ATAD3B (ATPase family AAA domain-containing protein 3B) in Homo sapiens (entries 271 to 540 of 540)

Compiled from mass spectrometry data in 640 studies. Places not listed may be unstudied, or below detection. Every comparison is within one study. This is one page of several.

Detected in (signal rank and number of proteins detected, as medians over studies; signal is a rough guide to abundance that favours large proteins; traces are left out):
T-ALL cells: no. 3300 of 7500 (1 study)
DAOY cells: no. 3000 of 5900 (2 studies, 1500 to 4500)
glioblastoma cells: no. 3300 of 7200 (3 studies, 1400 to 4700)
SIG-M5 cells: no. 3000 of 5800 (1 study)
primary hepatocytes: no. 2900 of 5400 (2 studies, 2700 to 3000)
AC16 cells: no. 3100 of 6500 (2 studies, 2700 to 3600)
colorectal cancer organoids: no. 3100 of 6300 (2 studies, 2200 to 4000)
TIG-3 cells: no. 3200 of 6700 (1 study)
SUM159PT cells: no. 2900 of 5400 (4 studies, 700 to 4000)
melanoma: no. 3100 of 6100 (2 studies, 2000 to 4100)
ovarian clear cell carcinoma cells: no. 3100 of 6100 (1 study)
tumor pericytes: no. 3000 of 5600 (1 study)
umbilical vein endothelial cells: no. 3100 of 5900 (3 studies, 2600 to 3900)
hippocampus: no. 2800 of 4800 (1 study)
NCI-H1975 cells: no. 3000 of 5500 (2 studies, 1700 to 4200)
HEK293T cells (Homo sapiens with Severe acute respiratory syndrome coronavirus 2): no. 2900 of 5200 (1 study)
DKFZ-BT40 cells: no. 3000 of 5600 (1 study)
synovial membrane: no. 3400 of 7000 (1 study)
H4 neuroglioma cells: no. 2400 of 3500 (1 study)
liver: no. 2800 of 4700 (7 studies, 1100 to 3200)
A431/CCKBR cells: no. 2400 of 3500 (1 study)
stem cell-derived cerebral organoids: no. 3000 of 5600 (1 study)
iPSC-derived cortical neurons: no. 2800 of 4600 (1 study)
SK-HEP-1 cells: no. 2500 of 3600 (1 study)
HMC3 cells: no. 3700 of 8200 (1 study)
TT cells: no. 3700 of 8100 (1 study)
liver spheroids: no. 3200 of 5900 (1 study)
bronchial epithelial cells (Homo sapiens with Severe acute respiratory syndrome coronavirus 2): no. 3000 of 5400 (1 study)
astrocytes: no. 3100 of 5600 (1 study)
Flp-In 293 cells: no. 3600 of 7700 (1 study)
astrocytes (Homo sapiens with Human immunodeficiency virus 1 with Severe acute respiratory syndrome coronavirus 2): no. 3100 of 5600 (1 study)
Ishikawa cells: no. 3400 of 6800 (1 study)
DKFZ-BT66 cells: no. 3100 of 5700 (1 study)
brain microvascular endothelial cells: no. 3400 of 6500 (2 studies, 3100 to 3700)
JJN-3 cells: no. 3800 of 8400 (1 study)
bronchial epithelial cells (Homo sapiens with Severe acute respiratory syndrome-related coronavirus): no. 3100 of 5400 (1 study)
OCI-Ly1 cells: no. 3700 of 7900 (1 study)
iPSC-derived neuronal cells: no. 3700 of 7600 (1 study)
iPSC-derived cardioids: no. 2900 of 4600 (1 study)
endothelial cells: no. 2800 of 4300 (1 study)
glioma stem cells: no. 3100 of 5300 (2 studies, 2200 to 4000)
GP2d cells: no. 3400 of 6200 (1 study)
EGI-1 cells: no. 3300 of 5800 (1 study)
MCF7 cells: no. 3500 of 6600 (8 studies, middle half 1700 to 3700)
PLB-985 cells: no. 3400 of 5900 (1 study)
astrocytes (Homo sapiens with Severe acute respiratory syndrome coronavirus 2): no. 3300 of 5600 (1 study)
low-grade serous ovarian carcinoma cell lines: no. 3200 of 5500 (1 study)
T2 cells: no. 3000 of 4700 (1 study)
dermal lymphatic endothelial cells: no. 3000 of 4600 (1 study)
MM.1S cells: no. 3400 of 5700 (2 studies, 2100 to 4600)
left atrium: no. 3200 of 5300 (1 study)
kidney tubular epithelial cells: no. 4300 of 9200 (1 study)
right atrium: no. 3300 of 5300 (1 study)
intracellular in epithelial cells (Pseudomonas aeruginosa with Homo sapiens): no. 2900 of 4200 (1 study)
KM12L4a cells: no. 3400 of 5600 (1 study)
iPSC-derived neurons: no. 4000 of 7500 (4 studies, 1700 to 4800)
CD8+ CAR-T cells: no. 3700 of 6400 (1 study)
VL-17A cells: no. 3600 of 6100 (1 study)
EA.hy926 cells: no. 4100 of 7900 (2 studies, 3600 to 4700)
HBEC3-KT cells: no. 3200 of 4600 (1 study)
SD-1 cells: no. 3500 of 5700 (1 study)
WM239A cells: no. 4000 of 7200 (1 study)
RC-K8 cells: no. 4200 of 7800 (1 study)
KMS-34 cells: no. 3200 of 4700 (1 study)
GSC456 glioblastoma stem cells: no. 4000 of 7000 (1 study)
PNT1A cells: no. 3500 of 5300 (1 study)
T47D cells: no. 4000 of 6900 (1 study)
intestinal epithelial cell monolayers: no. 3600 of 5500 (1 study)
HCT-15 cells: no. 3600 of 5400 (1 study)
AML cells: no. 3500 of 5200 (2 studies, 3100 to 3900)
iPSC-derived cardiomyocytes: no. 3800 of 6200 (5 studies, 2000 to 4200)
colon organoids: no. 4000 of 6800 (1 study)
HEL92.1.7 cells: no. 3800 of 5800 (1 study)
NCI-H1568 cells: no. 4200 of 7200 (1 study)
enteroids: no. 3900 of 6300 (1 study)
metastatic pancreatic ductal adenocarcinoma tumor: no. 4200 of 7000 (1 study)
placenta barrier model: no. 4200 of 7000 (1 study)
iPSC-derived retinal pigment epithelium: no. 4400 of 7600 (1 study)
D283 Med cells: no. 5000 of 9600 (1 study)
NALM-6 cells: no. 4700 of 8100 (1 study)
iPSC-derived myoblasts: no. 3900 of 5700 (1 study)
U251 cells: no. 3900 of 5700 (2 studies, 2500 to 5400)
Ewing sarcoma xenograft tumors (Homo sapiens with Mus musculus): no. 3900 of 5600 (1 study)
pancreatic tumor: no. 4600 of 7600 (1 study)
colon cancer cells: no. 4200 of 6100 (1 study)
hESC-derived organoids: no. 4500 of 7200 (1 study)
iPSC-derived cardiac cells: no. 4400 of 6800 (1 study)
pancreas: no. 4300 of 6400 (1 study)
cervical squamous cell carcinoma cells: no. 4300 of 6300 (1 study)
Hep3B2.1-7 cells: no. 4400 of 6600 (1 study)
mesangial cells: no. 4500 of 6800 (1 study)
LNCaP AI cells: no. 4600 of 6700 (1 study)
MDA-MB-468 cells: no. 5800 of 11000 (1 study)
COR-L24 cells: no. 5200 of 8500 (1 study)
A549 cells (Homo sapiens with Influenza A virus): no. 5300 of 8800 (2 studies, 4800 to 5800)
iPSC-derived neural cells: no. 5200 of 8300 (1 study)
LM2 cells: no. 5000 of 7400 (1 study)
SK-MEL-147 cells: no. 5200 of 8000 (1 study)
giant cell tumor of bone cells: no. 4900 of 7000 (1 study)
IMR-90 cells: no. 5100 of 7500 (1 study)
NCI-H660 cells: no. 6100 of 9500 (1 study)
Merkel cell carcinoma xenograft tumor (Homo sapiens with Mus musculus): no. 7300 of 11000 (1 study)

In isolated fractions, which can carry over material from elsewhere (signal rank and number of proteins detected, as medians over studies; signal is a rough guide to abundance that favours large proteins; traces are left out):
K562 cells, mitochondria: no. 43 of 3100 (1 study)
HAP1 cells, mitochondria: no. 71 of 2700 (1 study)
HEK293T cells, mitochondria: no. 110 of 2800 (3 studies, 55 to 460)
HEK293 cells, polysome fractions 11-20: no. 160 of 2300 (1 study)
HEK293 cells, polysome fractions 9-10: no. 190 of 2900 (1 study)
fibroblasts, organelles: no. 320 of 6700 (1 study)
fibroblasts, organelles (Homo sapiens with Murine respirovirus): no. 330 of 6700 (1 study)
HCT116 cells, mitochondria: no. 200 of 1900 (2 studies, 140 to 260)
NCCIT cells, membranes: no. 300 of 3400 (1 study)
lung adenocarcinoma cell lines, membranes: no. 250 of 2200 (1 study)
16HBE14o- cells, microvesicles: no. 340 of 3800 (1 study)
K562 cells, lysosomes: no. 350 of 3700 (1 study)
fibroblasts, nucleus: no. 470 of 6600 (1 study)
fibroblasts, nucleus (Homo sapiens with Murine respirovirus): no. 500 of 6600 (1 study)
K562 cells, lysosomal insoluble fraction: no. 440 of 3600 (1 study)
HEK293 cells, Sarkosyl-soluble fraction: no. 460 of 3300 (1 study)
dermal fibroblasts, extracellular matrix: no. 320 of 1400 (1 study)
K562 cells, mitochondria insoluble fraction: no. 470 of 2700 (1 study)
Huh7 cells, polysomes: no. 300 of 990 (1 study)
HL-60 cells, SMA-resistant membranes: no. 360 of 1400 (1 study)
AMO-1 cells, cell surface: no. 520 of 2600 (1 study)
HEK293T cells, lysosomes: no. 580 of 2700 (1 study)
naive pluripotent stem cells, chromatin: no. 840 of 5600 (1 study)
HEK293T cells, microsomes: no. 1000 of 6400 (1 study)
HEK293 cells, mitochondria: no. 690 of 2900 (5 studies, 420 to 1500)
glioblastoma cells, mitochondria-associated membranes: no. 1100 of 7500 (1 study)
RPMI 8226 cells, cell surface: no. 780 of 3400 (1 study)
ARH-77 cells, cell surface: no. 670 of 2500 (1 study)
SK-N-BE(2)-C cells, plasma membrane: no. 1000 of 4900 (1 study)
SK-N-AS cells, plasma membrane: no. 960 of 4400 (1 study)
L363 cells, cell surface: no. 820 of 3000 (1 study)
RPE1 cells, chromatin: no. 1000 of 4600 (1 study)
16HBE14o- cells, microvesicles (Homo sapiens with Mycobacteroides abscessus): no. 1100 of 4500 (1 study)
H1299 cells, nuclear inclusions: no. 920 of 3300 (1 study)
SU-DHL-5 cells, chromatin: no. 980 of 3400 (1 study)
rhabdomyosarcoma cells, membranes: no. 1200 of 4500 (1 study)
IMR-5 cells, plasma membrane: no. 1300 of 4500 (1 study)
LAPC-4 cells, extracellular vesicles: no. 1700 of 5600 (1 study)

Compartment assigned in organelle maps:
mitochondrion: U2OS cells, NCI-H1568 cells, NCI-H1975 cells, NCI-H2009 cells, NCI-H727 cells, MRC-5 cells, fibroblasts, HEK293 cells, SGBS adipocytes
mitochondrial membrane: HCC827 cells, MCF7 cells, NCI-H322 cells, U251 cells

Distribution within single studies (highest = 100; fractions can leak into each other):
BT-549 cells 100, HCC1954 cells 51, HCC70 cells 42, SK-BR-3 cells 42, down to LCC2 cells 20
CAL-51 cells 100, HCC38 cells 84, BT-20 cells 47, HCC1143 cells 39, down to T47D cells 24
BT-549 cells 100, MDA-MB-231 cells 37, MDA-MB-453 cells 34, HCC1937 cells 31, down to HCC1599 cells 19
EBV B lymphoblastoid cells cell surface 100, BV-173 cells cell surface 91, BEL-1 cells cell surface 81, RS4;11 cells cell surface 78, down to SUP-B15 cells cell surface 32
HL-60 cells 100, SIG-M5 cells 44, PLB-985 cells 36, SD-1 cells 33, down to KG-1a cells 6
MN-60 cells 100, MOLT-3 cells 84, KARPAS-45 cells 79, COG-LL-356h cells 77, down to TMD5 cells 19
SU.86.86 cells 100, KYSE-270 cells 78, TT cells 21, COR-L24 cells 8
PNT2 cells membranes 100, SK-BR-3 cells membranes 40, Caco-2 cells membranes 31
iPSC-derived endothelial cells 100, induced pluripotent stem cells 69, HUVEC 19
HEK293T cells 100, CAL-33 cells 32, SK-N-AS cells 29, Jurkat cells 20
HEK293T cells 100, HCT116 cells 96, RPE1 cells 74, U2OS cells 40
PLC/PRF/5 cells 100, HuH-6 cells 98, Huh7 cells 48, HLE cells 43, down to Hep3B cells 10
BLM cells 100, K562 cells 67, SK-MEL-2 cells 52, NCI-H1975 cells 39, down to MCF7 cells 6
HPAC cells 100, AsPC-1 cells 97, MIA PaCa-2 cells 90, PANC-1 cells 81, down to Panc 10.05 cells 38
RKO cells 100, K562 cells 49, HepG2 cells 34, HEK293 cells 15, down to A549 cells 1
PLC/PRF/5 cells 100, Huh-6 cells 98, Huh7 cells 48, HLE cells 43, down to Hep3B cells 10
K562 cells 100, MOLM-16 cells 38, NOMO-1 cells 9
fractions of HEK293T cells: whole 100, REEP5-positive ER membrane vesicles 57, microsomes 44
fractions of HEK293T cells: whole 100, SEC61b-positive ER membrane vesicles 49, microsomes 29

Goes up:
EBV infection (2 days) vs uninfected [primary B cells isolated from human peripheral blood and cultured]: 1.6× (n=3)
EBV infection (4 days) vs uninfected [primary B cells isolated from human peripheral blood and cultured]: 2× (n=3)
EBV infection (7 days) vs uninfected [primary B cells isolated from human peripheral blood and cultured]: 2× (n=3)
EBV infection (14 days) vs uninfected [primary B cells isolated from human peripheral blood and cultured]: 1.9× (n=3)
EBV infection (28 days) vs uninfected [primary B cells isolated from human peripheral blood and cultured]: 1.8× (n=3)
adipogenic differentiation (14 days) vs undifferentiated [human bone marrow-derived mesenchymal stromal cells expanded in culture]: 3.1× (n=5)
alpha variant SARS-CoV-2 (7 days) vs not infected [human Calu-3 lung adenocarcinoma cells]: 1.5× (n=3)
colon tumour vs non-tumour mucosa [extracellular vesicles isolated from the interstitium of human colon tissue]: 2.6× (n=10)
rosiglitazone vs solvent control [adipocytes differentiated in culture from stromal vascular fraction cells of human subcutaneous adipose tissue]: 1.6× (n=7)
AAV5 triple transfection (72 h) vs mock transfection [human FreeStyle 293-F (HEK293) suspension cells]: 1.5× (n=3)
E326K GCase overexpression vs empty vector [human Flp-In T-REx HEK293 cells inducibly expressing V5-FLAG-tagged GCase or empty vector]: 1.3× (n=2)
hypoxia (1% O2, 1 week) vs normoxia (21% O2) [human HEK293 wild-type cells]: 2.6× (n=3)
ATPAF1, ATPAF2 and FMC1 triple knockout vs wild type [mitoplasts from human HEK293 cells]: 1.8× (n=2)
HCMV infection (48 h) vs mock, in wild-type cells [human HFF-1 foreskin fibroblasts]: 3.1× (n=4)
HCMV infection (72 h) vs mock, in wild-type cells [human HFF-1 foreskin fibroblasts]: 2.4× (n=4)
HCMV infection (48 h) vs mock, in ZAP knockout cells [human HFF-1 foreskin fibroblasts]: 1.7× (n=4)
MERS-CoV infection (24 h) vs mock [human Huh7 hepatoma cells]: 1.5× (n=3)
day 4 of differentiation vs day 0 iPSCs [human Ff-I01 iPSCs differentiated into hepatocyte-like cells in 2D culture]: 1.4× (n=2)
day 7 of differentiation vs day 0 iPSCs [human Ff-I01 iPSCs differentiated into hepatocyte-like cells in 2D culture]: 1.6× (n=3)
day 13 of differentiation vs day 0 iPSCs [human Ff-I01 iPSCs differentiated into hepatocyte-like cells in 2D culture]: 1.6× (n=3)
day 17 of differentiation vs day 0 iPSCs [human Ff-I01 iPSCs differentiated into hepatocyte-like cells in 2D culture]: 5.3× (n=2)
day 21 of differentiation vs day 0 iPSCs [human Ff-I01 iPSCs differentiated into hepatocyte-like cells in 2D culture]: 3.1× (n=3)
hepatocellular carcinoma vs intrahepatic cholangiocarcinoma on normal liver [fresh-frozen tumour tissue from patients with liver or bile duct cancers]: 2.6× (n=6)
palbociclib (7 days) vs DMSO, serum-free medium for the last 24 h [human MDA-MB-231 breast cancer cells]: 1.3× (n=3)
day 59 duct-like organoids vs day 13 pancreatic progenitors [pancreatic cells differentiated in vitro from human embryonic stem cell line HUES8]: 1.3× (n=3)
48 h after enzymatic dissociation vs undissociated monolayer [human induced pluripotent stem cell-derived retinal pigment epithelium monolayers]: 1.6× (n=3)
enlarged cells vs contact-inhibited cells, both in palbociclib for 6 days [human RPE1 cells arrested in G1 with palbociclib]: 1.8× (n=3)
retinoic acid in 10% FBS for 6 days vs undifferentiated [human SH-SY5Y neuroblastoma cells]: 1.9× (n=3)
retinoic acid then retinoic acid plus TPA in 10% FBS for 6 days vs undifferentiated [human SH-SY5Y neuroblastoma cells]: 1.7× (n=3)
2 days after wounding vs 1 day after wounding [full-thickness skin biopsies from leg wounds of healthy older adults]: 1.9× (n=14)
7 days after wounding vs 1 day after wounding [full-thickness skin biopsies from leg wounds of healthy older adults]: 1.5× (n=14)
CDS2 knockout vs control sgRNA [human SK-MEL-2 melanoma cells]: 1.5× (n=4)
chronic vs acute stimulation at day 8 [in vitro stimulated primary human T cells]: 2.2× (n=3)
temozolomide for 6 days vs untreated [human U251 glioblastoma cells under continuous temozolomide treatment]: 1.8× (n=5)
temozolomide for 10 days vs untreated [human U251 glioblastoma cells under continuous temozolomide treatment]: 1.8× (n=5)
TBXT-inhibiting DARPin D4 vs control DARPin E3_5, both with IGFBP3 knockout [human UM-Chor1 chordoma cells expressing Cas9]: 1.5× (n=3)

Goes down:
TYW2 knockout vs wild type [human A375 melanoma cells]: 1.8× (n=6)
osteogenic induction for 14 days vs growth medium (day 0), mock control cells [human ASC/TERT1 adipose-derived mesenchymal stem cells carrying an empty vector]: 2× (n=3)
day 25 vs day 0 of differentiation [human cerebral organoids derived from stem cells]: 1.5× (n=4)
day 43 vs day 0 of differentiation [human cerebral organoids derived from stem cells]: 1.7× (n=4)
day 70 vs day 0 of differentiation [human cerebral organoids derived from stem cells]: 1.9× (n=4)
day 120 vs day 0 of differentiation [human cerebral organoids derived from stem cells]: 1.8× (n=4)
14 days of differentiation (PBS) vs undifferentiated [human neural stem cells differentiated in culture for 14 days vs human neural stem cells in culture]: quantified only in undifferentiated (n=3)
embryoid bodies vs iPSCs [embryoid bodies differentiated from human hi12 iPSCs vs human hi12 induced pluripotent stem cells]: 1.3× (n=3)
embryoid body differentiation vs undifferentiated stem cells [embryoid bodies differentiated from human HS980 embryonic stem cells vs human HS980 embryonic stem cells]: 1.4× (n=3)
ATP5MG-tFT vs ILE-Deg-tFT expression [human HEK293 Flp-In T-REx cells]: 1.5× (n=4)
MFN2 knockout vs wild type [human HEK293 cells]: 1.6× (n=5)
SDHA knockout vs control [human HEK293 cells]: 1.5× (n=3)
chronic heat stress 39 °C for 4 days vs 37 °C, Hsp90α knockout [human HEK293T cells]: 1.6× (n=3)
chronic heat stress 39 °C for 4 days vs 37 °C, Hsp90β knockout [human HEK293T cells]: 1.8× (n=3)
cysteine-free medium vs complete medium (24 h) [human HEK293T cells]: 2× (n=4)
MG132 vs DMSO in cysteine-free medium [human HEK293T cells]: 2.2× (n=4)
MLN4924 vs DMSO in cysteine-free medium [human HEK293T cells]: 2.2× (n=4)
14 days on 2D polystyrene vs day 0 [CD34-positive hematopoietic stem cells from mobilized peripheral blood of healthy donors, expanded in vitro]: 2.1× (n=4)
14 days on 3D PDMS scaffolds vs day 0 [CD34-positive hematopoietic stem cells from mobilized peripheral blood of healthy donors, expanded in vitro]: 2× (n=4)
day 12 of hepatogenic differentiation vs day 0 undifferentiated [human induced pluripotent stem cells undergoing hepatogenic differentiation]: 1.7× (n=4)
PSTK knockout vs wild type, both treated with BSO [human HT-1080 cells]: 2× (n=5)
25 µM mitragynine (24 h) vs DMSO vehicle [human HT-29 colorectal adenocarcinoma cells]: 1.9× (n=5)
50 µM mitragynine (24 h) vs DMSO vehicle [human HT-29 colorectal adenocarcinoma cells]: 1.9× (n=5)
poliovirus (4 h) vs mock [polysomes isolated from human Huh7 cells]: 4.6× (n=3)
replicative senescent vs proliferative, both ATP-supplemented [NP-40-soluble fraction of human IMR90 lung fibroblasts]: 2.1× (n=4)
induced hepatocytes vs iPSCs, both control [induced hepatocytes differentiated from human iPSCs in culture vs human induced pluripotent stem cells]: 2.7× (n=5)
day 2 vs day 0 of neuronal differentiation [H9 human embryonic stem cells differentiating into induced neurons by NGN2 induction]: 1.8× (n=2)
day 4 vs day 0 of neuronal differentiation [H9 human embryonic stem cells differentiating into induced neurons by NGN2 induction]: 2.3× (n=2)
day 6 vs day 0 of neuronal differentiation [H9 human embryonic stem cells differentiating into induced neurons by NGN2 induction]: 2.5× (n=2)
day 8 vs day 0 of neuronal differentiation [H9 human embryonic stem cells differentiating into induced neurons by NGN2 induction]: 3× (n=2); this study has 2 more such comparisons
day 7 of neuronal induction vs undifferentiated iPSCs [human iPSC-derived cells carrying doxycycline-inducible NGN2, cultured feeder-free]: 1.7× (n=3)
day 14 of neuronal induction vs undifferentiated iPSCs [human iPSC-derived cells carrying doxycycline-inducible NGN2, cultured feeder-free]: 1.6× (n=3)
day 60 vs day 5 of maturation, cTnC D65A mutant [human iPSC-derived cardiomyocytes]: 4.1× (n=3)
day 17 of differentiation vs day 0 [human induced pluripotent stem cells differentiated into keratinocytes in culture]: 1.8× (n=5)
day 3 of neuronal differentiation vs undifferentiated iPSCs [human KOLF2.1J iPSCs differentiated into neurons in culture]: 1.9× (n=5)
day 7 of neuronal differentiation vs undifferentiated iPSCs [human KOLF2.1J iPSCs differentiated into neurons in culture]: 1.8× (n=5)
day 3 vs day 0 of doxycycline-induced NGN3 differentiation [human NGN3-inducible iPSC-derived neurons (NGN3m line) differentiated in culture]: 2.5× (n=3)
day 5 vs day 0 of doxycycline-induced NGN3 differentiation [human NGN3-inducible iPSC-derived neurons (NGN3m line) differentiated in culture]: 2.6× (n=3)
HSP90beta knockout vs empty vector [human K562 cells]: 1.6× (n=5)
MYLIP knockdown vs non-targeting control [lysosomes isolated by Lyso-IP from human K562 CRISPRi cells (total lysosomal extract)]: 1.4× (n=3)
CL1-5 cell line vs CL1-0 cell line [membrane proteins from human lung adenocarcinoma cell lines]: 2.2× (n=3)
transformed M1B26 cells vs MCF10A cells [FACS-sorted green-labelled human M1B26 cells (transformed MCF10A derivative) vs FACS-sorted red-labelled human MCF10A breast epithelial cells]: 2× (n=5)
STARD7 shRNA knockdown vs control shRNA [human MCF7 breast cancer cells]: 1.5× (n=3)
long-term estrogen-deprived (LTED) vs parental, both serum-starved and unstimulated [human MCF7 breast cancer cells]: 1.9× (n=3)
long-term estrogen-deprived (LTED) cells in their own estrogen-free medium vs parental cells in normal medium [human MCF7 breast cancer cells]: 1.8× (n=3)
TR-57 (150 nM, 48 h) vs DMSO vehicle [human MDA-MB-231 triple-negative breast cancer cells]: 2× (n=11)
formalin-fixed paraffin-embedded vs fresh frozen preservation [WHO grade I meningioma tumour tissue from patients]: 2× (n=8)
PMA (96 h) vs untreated [human MO3.13 oligodendroglial cell line]: 1.7× (n=3)
day 21 neural stem cells vs day 0 iPSCs [3D neural stem cell spheroids derived from human SBAD2 iPSCs by neural induction vs human SBAD2 induced pluripotent stem cells]: quantified only in hiPSC D0 (n=5)
palbociclib 6 days vs 2 days [human RPE1 cells arrested in G1 with palbociclib]: 1.4× (n=3)
retinoic acid (7 days) vs vehicle [human SH-SY5Y neuroblastoma cells]: quantified only in vehicle 7 d (n=3)
differentiated vs undifferentiated, wild type [human SH-SY5Y neuroblastoma cells]: 2.1× (n=3)
10-fold excess cysteine vs complete medium (24 h) [human SKBR3 cells]: 2× (n=3)
4 days vs 0 min of differentiation [human pluripotent stem cells differentiating into cerebral organoids]: 1.5× (n=4)
8 days vs 0 min of differentiation [human pluripotent stem cells differentiating into cerebral organoids]: 1.9× (n=4)
DOT1L inhibitor plus EZH2 inhibitor vs DMSO [human SU-DHL-6 diffuse large B cell lymphoma cells]: 1.6× (n=4)
2% DMSO vs N2B27 medium without DMSO [human naive pluripotent stem cells differentiated in 2D culture toward trophectoderm]: 1.5×

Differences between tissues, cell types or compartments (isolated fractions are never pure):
nucleus vs cytosol, resting cells [Homo sapiens CD4+ T cells]: 1.8× higher (n=3)
nucleus vs cytoplasm in mock-infected cells [Homo sapiens cultured cells]: 19× higher (n=4)
fibroblastic foci vs IPF alveoli [laser-capture microdissected formalin-fixed lung tissue from humans]: 4.2× lower (n=12)
foreskin fibroblasts vs HS980 embryonic stem cells [Homo sapiens]: 1.4× lower (n=3)
microsomes vs cell lysate [human HEK293T cells expressing cleavable epitope-tagged REEP5]: 2.3× lower (n=3)
microsomes vs cell lysate [human HEK293T cells expressing cleavable epitope-tagged SEC61b]: 3.1× lower (n=3)
HLE cells vs PH5CH hepatocytes [Homo sapiens]: 1.6× higher (n=3)
HT-29 cells vs iPSCs [Homo sapiens]: 1.7× higher (n=3)
HUVECs vs iPSCs [Homo sapiens]: 3.1× lower (n=3)
hiPS cells vs HEK293 cells, both carrying inducible KRAB-dCas9 [Homo sapiens]: 4.1× lower (n=3)
MCF-7 vs HEK293 cells [Homo sapiens]: 2.5× lower (n=3)
PC3 vs 22RV1 cells, both vehicle controls in full medium [Homo sapiens]: 9.2× higher (n=2)
RKO cells vs iPSCs [Homo sapiens]: 1.7× higher (n=3)
SCC-25 cells vs HSC-6 cells [Homo sapiens]: 1.5× higher (n=3)

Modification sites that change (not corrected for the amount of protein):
K427 acetylation (Q5T9A4): HDAC3 knockout with catalytically inactive HDAC3 vs wild type [human HAP1 cells]: 1.9× higher (n=3)
K573 acetylation (Q5T9A4): KANSL2 knockout vs wild type [human JJN3 multiple myeloma cells]: 1.8× lower (n=4)